## CTHT_0023350 non-specific serine/threonine protein kinase in Chaetomium thermophilum [G0S4S4]

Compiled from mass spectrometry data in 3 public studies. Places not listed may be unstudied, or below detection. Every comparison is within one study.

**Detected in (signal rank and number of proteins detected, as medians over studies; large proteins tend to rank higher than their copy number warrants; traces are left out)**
mycelium — #470 of 3700 (1 study)
cultured cells — #970 of 5000 (1 study)

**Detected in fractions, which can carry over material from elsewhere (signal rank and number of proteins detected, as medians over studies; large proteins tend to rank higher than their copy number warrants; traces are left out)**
cultured cells, high-molecular-weight SEC fractions — #850 of 3000 (1 study)